**Rattus norvegicus Rimbp2, RIMS-binding protein 2**

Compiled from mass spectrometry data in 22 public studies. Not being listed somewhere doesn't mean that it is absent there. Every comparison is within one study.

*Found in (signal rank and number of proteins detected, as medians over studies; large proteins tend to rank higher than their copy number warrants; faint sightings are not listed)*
• visual cortex — #980 of 1900 (1 study)
• spinal cord — #1800 of 6200 (3 studies, 1400 to 2600)
• nucleus accumbens — #1800 of 5900 (2 studies, 1100 to 2500)
• frontal cortex — #1900 of 6700 (1 study)
• medial prefrontal cortex — #1800 of 4500 (1 study)
• hippocampus — #1900 of 4800 (7 studies, 1500 to 3100)
• neurointermediate lobe of pituitary — #2600 of 7400 (2 studies, 2400 to 2700)
• cerebral cortex — #2100 of 3900 (1 study)
• brain — #2600 of 5700 (2 studies, 1700 to 3600)
• lateral septum — #2200 of 3800 (1 study)
• medial amygdala — #2500 of 4500 (1 study)
• neocortex — #2300 of 3300 (1 study)
• INS-1E cells — #6000 of 10000 (1 study)

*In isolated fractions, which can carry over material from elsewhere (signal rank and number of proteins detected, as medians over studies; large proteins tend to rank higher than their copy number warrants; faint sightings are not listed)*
• frontal cortex, synaptosomes — #1800 of 6700 (1 study)
• INS-1E cells, nucleus — #2600 of 9300 (1 study)

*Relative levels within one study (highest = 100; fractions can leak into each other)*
• fractions of INS-1E cells: nucleus 100, cytoplasm 27, whole 17, membranes 8

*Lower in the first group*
• NHE6 knockout vs wild type — hippocampus of 8.5-month-old male rats — 1.3-fold (n=7)

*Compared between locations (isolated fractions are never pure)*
• nucleus vs total lysate — Rattus norvegicus INS-1E cells — 5.4-fold higher (n=3)